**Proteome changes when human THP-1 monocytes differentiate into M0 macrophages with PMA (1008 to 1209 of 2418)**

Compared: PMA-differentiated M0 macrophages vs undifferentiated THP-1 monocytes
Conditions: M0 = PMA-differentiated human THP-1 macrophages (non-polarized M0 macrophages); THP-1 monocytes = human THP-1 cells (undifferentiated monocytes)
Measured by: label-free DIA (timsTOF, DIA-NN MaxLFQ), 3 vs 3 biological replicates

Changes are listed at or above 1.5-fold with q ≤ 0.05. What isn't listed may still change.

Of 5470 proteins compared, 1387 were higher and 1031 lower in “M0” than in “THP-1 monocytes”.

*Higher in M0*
Peroxisomal membrane protein PEX16 (PEX16) [Q9Y5Y5]: 2.6x, 3/3 agree, q=0.0005; Pyridoxal kinase (PDXK) [O00764]: 2.6x, 3/3 agree, q=1e-05; V-type proton ATPase catalytic subunit A (ATP6V1A) [P38606]: 2.6x, 3/3 agree, q=6e-07; Protein SCO2 homolog, mitochondrial (SCO2) [O43819]: 2.6x, 3/3 agree, q=9e-06; NADH-ubiquinone oxidoreductase chain 2 (MT-ND2) [P03891]: 2.6x, 3/3 agree, q=0.003; Transducin beta-like protein 2 (TBL2) [Q9Y4P3]: 2.6x, 3/3 agree, q=2e-06; Solute carrier family 26 member 6 (SLC26A6) [Q9BXS9]: 2.6x, 3/3 agree, q=0.0004; Synaptojanin-2-binding protein (SYNJ2BP) [P57105]: 2.6x, 3/3 agree, q=1e-05; ER membrane protein complex subunit 10 (EMC10) [Q5UCC4]: 2.6x, 3/3 agree, q=4e-05; Isovaleryl-CoA dehydrogenase, mitochondrial (IVD) [P26440]: 2.6x, 3/3 agree, q=8e-07; E3 ubiquitin-protein ligase MARCHF5 (MARCHF5) [Q9NX47]: 2.6x, 3/3 agree, q=0.0001; Non-selective voltage-gated ion channel VDAC1 (VDAC1) [P21796]: 2.6x, 3/3 agree, q=5e-05; Carboxypeptidase Q (CPQ) [Q9Y646]: 2.6x, 3/3 agree, q=3e-06; Mitochondrial inner membrane m-AAA protease component paraplegin (SPG7) [Q9UQ90]: 2.6x, 3/3 agree, q=3e-05; Ribosome quality control complex subunit TCF25 (TCF25) [Q9BQ70]: 2.6x, 3/3 agree, q=0.0002.
ER membrane protein complex subunit 4 (EMC4) [Q5J8M3]: 2.6x, 3/3 agree, q=9e-05; GPI ethanolamine phosphate transferase 3, catalytic subunit (PIGO) [Q8TEQ8]: 2.6x, 3/3 agree, q=0.009; Ras-related protein Rab-9A (RAB9A) [P51151]: 2.6x, 3/3 agree, q=1e-06; Talin-1 (TLN1) [Q9Y490]: 2.6x, 3/3 agree, q=1e-06; Transmembrane emp24 domain-containing protein 7 (TMED7) [Q9Y3B3]: 2.6x, 3/3 agree, q=4e-05; Cytosolic non-specific dipeptidase (CNDP2) [Q96KP4]: 2.5x, 3/3 agree, q=5e-07; Vam6/Vps39-like protein (VPS39) [Q96JC1]: 2.5x, 3/3 agree, q=1e-05; Epoxide hydrolase 1 (EPHX1) [P07099]: 2.5x, 3/3 agree, q=2e-05; Sorting and assembly machinery component 50 homolog (SAMM50) [Q9Y512]: 2.5x, 3/3 agree, q=8e-05; Carnitine O-acetyltransferase (CRAT) [P43155]: 2.5x, 3/3 agree, q=1e-05; Mitochondrial import receptor subunit TOM40 homolog (TOMM40) [O96008]: 2.5x, 3/3 agree, q=1e-05; Kunitz-type protease inhibitor 1 (SPINT1) [O43278]: 2.5x, 3/3 agree, q=0.0003; 2'-5'-oligoadenylate synthase 3 (OAS3) [Q9Y6K5]: 2.5x, 3/3 agree, q=0.0003; Lysosome-associated membrane glycoprotein 1 (LAMP1) [P11279]: 2.5x, 3/3 agree, q=3e-06; ATP synthase peripheral stalk subunit OSCP, mitochondrial (ATP5PO) [P48047]: 2.5x, 3/3 agree, q=3e-06.
Thioredoxin domain-containing protein 15 (TXNDC15) [Q96J42]: 2.5x, 3/3 agree, q=0.0008; Vacuolar protein sorting-associated protein 33A (VPS33A) [Q96AX1]: 2.5x, 3/3 agree, q=2e-06; BLOC-1-related complex subunit 7 (BORCS7) [Q96B45]: 2.5x, 3/3 agree, q=4e-05; 1-acyl-sn-glycerol-3-phosphate acyltransferase gamma (AGPAT3) [Q9NRZ7]: 2.5x, 3/3 agree, q=2e-05; Sodium/potassium-transporting ATPase subunit beta-1 (ATP1B1) [P05026]: 2.5x, 3/3 agree, q=2e-06; ATP synthase F(1) complex subunit beta, mitochondrial (ATP5F1B) [P06576]: 2.5x, 3/3 agree, q=1e-06; ER membrane protein complex subunit 5 (MMGT1) [Q8N4V1]: 2.5x, 3/3 agree, q=3e-05; Very long chain fatty acid elongase 5 (ELOVL5) [Q9NYP7]: 2.5x, 3/3 agree, q=0.002; ATP synthase peripheral stalk subunit d, mitochondrial (ATP5PD) [O75947]: 2.5x, 3/3 agree, q=3e-06; Plasmanylethanolamine desaturase 1 (PEDS1) [A5PLL7]: 2.5x, 3/3 agree, q=0.001; Beta-arrestin-1 (ARRB1) [P49407]: 2.5x, 3/3 agree, q=2e-06; Enoyl-CoA delta isomerase 2 (ECI2) [O75521]: 2.5x, 3/3 agree, q=5e-06; m-AAA protease-interacting protein 1, mitochondrial (MAIP1) [Q8WWC4]: 2.5x, 3/3 agree, q=0.0001; LEM domain-containing protein 2 (LEMD2) [Q8NC56]: 2.5x, 3/3 agree, q=1e-06; Ragulator complex protein LAMTOR1 (LAMTOR1) [Q6IAA8]: 2.5x, 3/3 agree, q=1e-05.
Distal membrane-arm assembly complex protein 1 (DMAC1) [Q96GE9]: 2.5x, 3/3 agree, q=5e-05; Glycosylated lysosomal membrane protein (GLMP) [Q8WWB7]: 2.5x, 3/3 agree, q=0.0006; Core histone macro-H2A.2 (MACROH2A2) [Q9P0M6]: 2.5x, 3/3 agree, q=1e-05; Volume-regulated anion channel subunit LRRC8A (LRRC8A) [Q8IWT6]: 2.5x, 3/3 agree, q=0.0006; 3-beta-hydroxysteroid-Delta(8),Delta(7)-isomerase (EBP) [Q15125]: 2.5x, 3/3 agree, q=2e-05; V-type proton ATPase subunit D (ATP6V1D) [Q9Y5K8]: 2.5x, 3/3 agree, q=7e-06; Palmitoyl-protein thioesterase 1 (PPT1) [P50897]: 2.5x, 3/3 agree, q=3e-06; Integral membrane protein 2B (ITM2B) [Q9Y287]: 2.5x, 3/3 agree, q=0.0004; Unconventional myosin-VI (MYO6) [Q9UM54]: 2.5x, 3/3 agree, q=9e-07; Ras-related GTP-binding protein A (RRAGA) [Q7L523]: 2.5x, 3/3 agree, q=6e-06; EH domain-containing protein 4 (EHD4) [Q9H223]: 2.5x, 3/3 agree, q=1e-05; Serine hydroxymethyltransferase, cytosolic (SHMT1) [P34896]: 2.5x, 3/3 agree, q=4e-06; sn-1-specific diacylglycerol lipase ABHD11 (ABHD11) [Q8NFV4]: 2.5x, 3/3 agree, q=0.0002; Electron transfer flavoprotein subunit beta (ETFB) [P38117]: 2.5x, 3/3 agree, q=9e-07; ATP-dependent (S)-NAD(P)H-hydrate dehydratase (NAXD) [Q8IW45]: 2.5x, 3/3 agree, q=3e-06.
Syntaxin-6 (STX6) [O43752]: 2.5x, 3/3 agree, q=4e-06; Disintegrin and metalloproteinase domain-containing protein 17 (ADAM17) [P78536]: 2.5x, 3/3 agree, q=8e-06; ATP synthase F(0) complex subunit g, mitochondrial (ATP5MG) [O75964]: 2.5x, 3/3 agree, q=2e-06; Calcium load-activated calcium channel (TMCO1) [Q9UM00]: 2.4x, 3/3 agree, q=8e-06; ER membrane protein complex subunit 8 (EMC8) [O43402]: 2.4x, 3/3 agree, q=2e-06; Transient receptor potential cation channel subfamily V member 2 (TRPV2) [Q9Y5S1]: 2.4x, 3/3 agree, q=0.0002; Transmembrane protein 11, mitochondrial (TMEM11) [P17152]: 2.4x, 3/3 agree, q=3e-05; NAD(P)H dehydrogenase [quinone] 1 (NQO1) [P15559]: 2.4x, 3/3 agree, q=2e-06; FK506-binding protein 15 (FKBP15) [Q5T1M5]: 2.4x, 3/3 agree, q=5e-06; Endoplasmic reticulum-Golgi intermediate compartment protein 2 (ERGIC2) [Q96RQ1]: 2.4x, 3/3 agree, q=1e-05; Calcium/calmodulin-dependent protein kinase type 1 (CAMK1) [Q14012]: 2.4x, 3/3 agree, q=2e-05; Leukotriene A-4 hydrolase (LTA4H) [P09960]: 2.4x, 3/3 agree, q=5e-07; Peptidyl-prolyl cis-trans isomerase FKBP2 (FKBP2) [P26885]: 2.4x, 3/3 agree, q=3e-06; Growth hormone-inducible transmembrane protein (GHITM) [Q9H3K2]: 2.4x, 3/3 agree, q=7e-06; Metaxin-1 (MTX1) [Q13505]: 2.4x, 3/3 agree, q=3e-06.
tRNA-dihydrouridine(20) synthase [NAD(P)+]-like (DUS2) [Q9NX74]: 2.4x, 3/3 agree, q=0.001; Optic atrophy 3 protein (OPA3) [Q9H6K4]: 2.4x, 3/3 agree, q=3e-05; Insulin-like growth factor-binding protein 2 (IGFBP2) [P18065]: 2.4x, 3/3 agree, q=0.01; B-cell receptor-associated protein 29 (BCAP29) [Q9UHQ4]: 2.4x, 3/3 agree, q=4e-05; BMP-2-inducible protein kinase (BMP2K) [Q9NSY1]: 2.4x, 3/3 agree, q=0.0001; DNL-type zinc finger protein (DNLZ) [Q5SXM8]: 2.4x, 3/3 agree, q=0.0009; DnaJ homolog subfamily C member 11 (DNAJC11) [Q9NVH1]: 2.4x, 3/3 agree, q=2e-06; Ras GTPase-activating-like protein IQGAP2 (IQGAP2) [Q13576]: 2.4x, 3/3 agree, q=2e-06; Cytochrome c oxidase assembly factor 3 homolog, mitochondrial (COA3) [Q9Y2R0]: 2.4x, 3/3 agree, q=9e-07; 5-oxoprolinase (OPLAH) [O14841]: 2.4x, 3/3 agree, q=5e-06; Hydroxysteroid dehydrogenase-like protein 2 (HSDL2) [Q6YN16]: 2.4x, 3/3 agree, q=2e-05; Retinol dehydrogenase 11 (RDH11) [Q8TC12]: 2.4x, 3/3 agree, q=2e-06; ATP synthase F(1) complex subunit delta, mitochondrial (ATP5F1D) [P30049]: 2.4x, 3/3 agree, q=1e-06; Complement C4-A (C4A) [P0C0L4]: 2.4x, 3/3 agree, q=0.001; Coronin-1B (CORO1B) [Q9BR76]: 2.4x, 3/3 agree, q=9e-07.
Sestrin-1 (SESN1) [Q9Y6P5]: 2.4x, 3/3 agree, q=0.0004; Dehydrogenase/reductase SDR family member 7B (DHRS7B) [Q6IAN0]: 2.4x, 3/3 agree, q=7e-05; Apoptosis-inducing factor 1, mitochondrial (AIFM1) [O95831]: 2.4x, 3/3 agree, q=8e-07; TSC22 domain family protein 1 (TSC22D1) [Q15714]: 2.4x, 3/3 agree, q=5e-05; Nuclear ubiquitous casein and cyclin-dependent kinase substrate 1 (NUCKS1) [Q9H1E3]: 2.4x, 3/3 agree, q=2e-06; Cytoplasmic FMR1-interacting protein 1 (CYFIP1) [Q7L576]: 2.4x, 3/3 agree, q=8e-07; Parathymosin (PTMS) [P20962]: 2.4x, 3/3 agree, q=2e-06; Protein GPR108 (GPR108) [Q9NPR9]: 2.4x, 3/3 agree, q=0.009; Beta-actin-like protein 2 (ACTBL2) [Q562R1]: 2.4x, 3/3 agree, q=0.0002; Mitochondrial fission factor (MFF) [Q9GZY8]: 2.4x, 3/3 agree, q=0.0001; Proton-coupled zinc antiporter SLC30A5 (SLC30A5) [Q8TAD4]: 2.4x, 3/3 agree, q=4e-05.

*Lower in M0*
Nucleolin (NCL) [P19338]: 1.9x, 3/3 agree, q=5e-06; Ribose-5-phosphate isomerase (RPIA) [P49247]: 1.9x, 3/3 agree, q=3e-05; Deoxynucleotidyltransferase terminal-interacting protein 2 (DNTTIP2) [Q5QJE6]: 1.9x, 3/3 agree, q=4e-05; Homer protein homolog 3 (HOMER3) [Q9NSC5]: 1.9x, 3/3 agree, q=0.0007; Inosine-5'-monophosphate dehydrogenase 2 (IMPDH2) [P12268]: 1.9x, 3/3 agree, q=1e-05; Protein lin-37 homolog (LIN37) [Q96GY3]: 1.9x, 2/2 agree, q=0.04; Histone-lysine N-methyltransferase EHMT2 (EHMT2) [Q96KQ7]: 1.9x, 3/3 agree, q=0.0001; Ubiquitin carboxyl-terminal hydrolase 11 (USP11) [P51784]: 1.9x, 3/3 agree, q=6e-05; Zinc finger protein 318 (ZNF318) [Q5VUA4]: 1.9x, 2/2 agree, q=0.001; Polyadenylate-binding protein 1 (PABPC1) [P11940]: 1.9x, 3/3 agree, q=3e-06; Signal transducer and activator of transcription 1-alpha/beta (STAT1) [P42224]: 1.9x, 3/3 agree, q=9e-06; Methionine synthase (MTR) [Q99707]: 1.9x, 3/3 agree, q=0.0002; Splicing factor 1 (SF1) [Q15637]: 1.9x, 3/3 agree, q=4e-05; Coiled-coil domain-containing protein 12 (CCDC12) [Q8WUD4]: 1.9x, 3/3 agree, q=2e-05; Mast cell-expressed membrane protein 1 (MCEMP1) [Q8IX19]: 1.9x, 3/3 agree, q=0.004; Elongator complex protein 4 (ELP4) [Q96EB1]: 1.9x, 3/3 agree, q=0.0004; E3 ubiquitin-protein ligase MYCBP2 (MYCBP2) [O75592]: 1.9x, 3/3 agree, q=7e-06; Mini-chromosome maintenance complex-binding protein (MCMBP) [Q9BTE3]: 1.9x, 3/3 agree, q=4e-05; Inactive ubiquitin thioesterase OTULINL (OTULINL) [Q9NUU6]: 1.9x, 3/3 agree, q=0.01; PEST proteolytic signal-containing nuclear protein (PCNP) [Q8WW12]: 1.9x, 3/3 agree, q=2e-05; eIF5-mimic protein 1 (BZW2) [Q9Y6E2]: 1.9x, 3/3 agree, q=4e-06; Tyrosine--tRNA ligase, cytoplasmic (YARS1) [P54577]: 1.9x, 3/3 agree, q=3e-06; Nesprin-3 (SYNE3) [Q6ZMZ3]: 1.9x, 3/3 agree, q=2e-05; F-box only protein 4 (FBXO4) [Q9UKT5]: 1.9x, 3/3 agree, q=6e-05; SWI/SNF-related matrix-associated actin-dependent regulator of chromatin subfamily A member 4 (SMARCA4) [P51532]: 1.9x, 3/3 agree, q=1e-05; Cystatin-C (CST3) [P01034]: 1.9x, 3/3 agree, q=7e-05; PHD finger protein 10 (PHF10) [Q8WUB8]: 1.9x, 2/2 agree, q=0.01; Attractin (ATRN) [O75882]: 1.9x, 3/3 agree, q=0.0001; Tyrosine-protein kinase SYK (SYK) [P43405]: 1.9x, 3/3 agree, q=1e-05.
PH-interacting protein (PHIP) [Q8WWQ0]: 1.9x, 3/3 agree, q=2e-05; Ubiquitin-conjugating enzyme E2 variant 2 (UBE2V2) [Q15819]: 1.9x, 3/3 agree, q=0.0003; ATP-dependent RNA helicase DHX33 (DHX33) [Q9H6R0]: 1.9x, 3/3 agree, q=0.0006; Protein DEK (DEK) [P35659]: 1.9x, 3/3 agree, q=1e-05; Gem-associated protein 5 (GEMIN5) [Q8TEQ6]: 1.9x, 3/3 agree, q=3e-05; Insulin receptor substrate 2 (IRS2) [Q9Y4H2]: 1.9x, 3/3 agree, q=0.0004; Bromodomain-containing protein 4 (BRD4) [O60885]: 1.9x, 3/3 agree, q=2e-05; DnaJ homolog subfamily C member 2 (DNAJC2) [Q99543]: 1.9x, 3/3 agree, q=6e-05; DDB1- and CUL4-associated factor 7 (DCAF7) [P61962]: 1.9x, 3/3 agree, q=0.0001; Importin-9 (IPO9) [Q96P70]: 1.9x, 3/3 agree, q=1e-05; PHD finger protein 6 (PHF6) [Q8IWS0]: 1.9x, 3/3 agree, q=0.0002; Histone deacetylase 2 (HDAC2) [Q92769]: 1.9x, 3/3 agree, q=0.003; Interleukin-17 receptor A (IL17RA) [Q96F46]: 1.9x, 3/3 agree, q=0.0006; SRA stem-loop-interacting RNA-binding protein, mitochondrial (SLIRP) [Q9GZT3]: 1.9x, 3/3 agree, q=9e-06; Ubiquitin-like modifier-activating enzyme 7 (UBA7) [P41226]: 1.9x, 3/3 agree, q=0.0001; Dynein axonemal assembly factor 5 (DNAAF5) [Q86Y56]: 1.9x, 3/3 agree, q=1e-05; G patch domain-containing protein 11 (GPATCH11) [Q8N954]: 1.9x, 3/3 agree, q=0.001; BH3-interacting domain death agonist (BID) [P55957]: 1.9x, 3/3 agree, q=4e-05; DNA-3-methyladenine glycosylase (MPG) [P29372]: 1.9x, 3/3 agree, q=4e-05; Histone-binding protein RBBP4 (RBBP4) [Q09028]: 1.9x, 3/3 agree, q=1e-05; Chloride intracellular channel protein 4 (CLIC4) [Q9Y696]: 1.9x, 3/3 agree, q=4e-06; HLA class II histocompatibility antigen, DR alpha chain (HLA-DRA) [P01903]: 1.9x, 3/3 agree, q=0.005; Nuclear speckle splicing regulatory protein 1 (NSRP1) [Q9H0G5]: 1.9x, 3/3 agree, q=0.0004; Ubiquitin carboxyl-terminal hydrolase isozyme L5 (UCHL5) [Q9Y5K5]: 1.9x, 3/3 agree, q=7e-06; ATP-binding cassette sub-family F member 2 (ABCF2) [Q9UG63]: 1.9x, 3/3 agree, q=0.0001; Leucine-rich repeat-containing protein 40 (LRRC40) [Q9H9A6]: 1.9x, 3/3 agree, q=1e-05; tRNA-dihydrouridine(47) synthase [NAD(P)(+)]-like (DUS3L) [Q96G46]: 1.9x, 3/3 agree, q=0.0001; NFATC2-interacting protein (NFATC2IP) [Q8NCF5]: 1.9x, 2/2 agree, q=0.0009; Glutamine--fructose-6-phosphate aminotransferase [isomerizing] 1 (GFPT1) [Q06210]: 1.9x, 3/3 agree, q=1e-05.
Pumilio homolog 1 (PUM1) [Q14671]: 1.9x, 3/3 agree, q=3e-05; 28S rRNA (uridine-N(3))-methyltransferase (SPOUT1) [Q5T280]: 1.9x, 3/3 agree, q=0.0001; Exosome complex component CSL4 (EXOSC1) [Q9Y3B2]: 1.8x, 3/3 agree, q=9e-05; Elongator complex protein 1 (ELP1) [O95163]: 1.8x, 3/3 agree, q=4e-05; High mobility group protein 20A (HMG20A) [Q9NP66]: 1.8x, 3/3 agree, q=0.0002; Probable ATP-dependent RNA helicase DHX37 (DHX37) [Q8IY37]: 1.8x, 3/3 agree, q=0.0002; Sentrin-specific protease 1 (SENP1) [Q9P0U3]: 1.8x, 2/2 agree, q=0.006; Chromosome alignment-maintaining phosphoprotein 1 (CHAMP1) [Q96JM3]: 1.8x, 3/3 agree, q=5e-05; Splicing factor, suppressor of white-apricot homolog (SFSWAP) [Q12872]: 1.8x, 3/3 agree, q=0.0002; Actin-related protein 6 (ACTR6) [Q9GZN1]: 1.8x, 3/3 agree, q=0.04; DNA topoisomerase 2-beta (TOP2B) [Q02880]: 1.8x, 3/3 agree, q=9e-06; Zinc finger protein Rlf (RLF) [Q13129]: 1.8x, 3/3 agree, q=0.0001; Cyclic AMP-dependent transcription factor ATF-7 (ATF7) [P17544]: 1.8x, 2/2 agree, q=0.04; DNA-directed RNA polymerase I subunit RPA12 (POLR1H) [Q9P1U0]: 1.8x, 3/3 agree, q=0.01; PHD finger protein 3 (PHF3) [Q92576]: 1.8x, 3/3 agree, q=0.0004; Myocyte-specific enhancer factor 2C (MEF2C) [Q06413]: 1.8x, 2/2 agree, q=0.0007; Septin-5 (SEPTIN5) [Q99719]: 1.8x, 3/3 agree, q=0.0003; WD repeat and FYVE domain-containing protein 2 (WDFY2) [Q96P53]: 1.8x, 3/3 agree, q=0.001; Alpha-ketoglutarate-dependent dioxygenase FTO (FTO) [Q9C0B1]: 1.8x, 3/3 agree, q=7e-05; Cysteine and histidine-rich domain-containing protein 1 (CHORDC1) [Q9UHD1]: 1.8x, 3/3 agree, q=3e-05; Far upstream element-binding protein 1 (FUBP1) [Q96AE4]: 1.8x, 3/3 agree, q=6e-06; TGF-beta receptor type-1 (TGFBR1) [P36897]: 1.8x, 2/2 agree, q=0.0002; Bifunctional methylenetetrahydrofolate dehydrogenase/cyclohydrolase, mitochondrial (MTHFD2) [P13995]: 1.8x, 3/3 agree, q=1e-05; tRNA endonuclease ANKZF1 (ANKZF1) [Q9H8Y5]: 1.8x, 3/3 agree, q=0.001; Diphthine methyl ester synthase (DPH5) [Q9H2P9]: 1.8x, 2/2 agree, q=0.002; Alpha-(1,3)-fucosyltransferase 4 (FUT4) [P22083]: 1.8x, 3/3 agree, q=0.01; Serine/threonine-protein phosphatase 2A 65 kDa regulatory subunit A beta isoform (PPP2R1B) [P30154]: 1.8x, 3/3 agree, q=0.009; ATPase family gene 2 protein homolog A (AFG2A) [Q8NB90]: 1.8x, 3/3 agree, q=0.0008; U3 small nucleolar RNA-associated protein 6 homolog (UTP6) [Q9NYH9]: 1.8x, 3/3 agree, q=0.01.
Protein unc-13 homolog D (UNC13D) [Q70J99]: 1.8x, 3/3 agree, q=4e-05; Chromodomain-helicase-DNA-binding protein 4 (CHD4) [Q14839]: 1.8x, 3/3 agree, q=1e-05; Leucine-rich PPR motif-containing protein, mitochondrial (LRPPRC) [P42704]: 1.8x, 3/3 agree, q=5e-06; DNA/RNA-binding protein KIN17 (KIN) [O60870]: 1.8x, 3/3 agree, q=0.002; Chromobox protein homolog 5 (CBX5) [P45973]: 1.8x, 3/3 agree, q=6e-05; Alpha-endosulfine (ENSA) [O43768]: 1.8x, 3/3 agree, q=0.0001; DNA-directed RNA polymerase III subunit RPC5 (POLR3E) [Q9NVU0]: 1.8x, 3/3 agree, q=0.04; Serine/threonine-protein phosphatase 4 regulatory subunit 3B (PPP4R3B) [Q5MIZ7]: 1.8x, 3/3 agree, q=0.001; Notchless protein homolog 1 (NLE1) [Q9NVX2]: 1.8x, 3/3 agree, q=0.0004; Beta/gamma crystallin domain-containing protein 1 (CRYBG1) [Q9Y4K1]: 1.8x, 2/2 agree, q=0.005; Heat shock protein 105 kDa (HSPH1) [Q92598]: 1.8x, 3/3 agree, q=3e-05; Protein PRRC2A (PRRC2A) [P48634]: 1.8x, 3/3 agree, q=3e-05; Heterogeneous nuclear ribonucleoprotein K (HNRNPK) [P61978]: 1.8x, 3/3 agree, q=6e-06; Autophagy-related protein 13 (ATG13) [O75143]: 1.8x, 2/2 agree, q=0.008.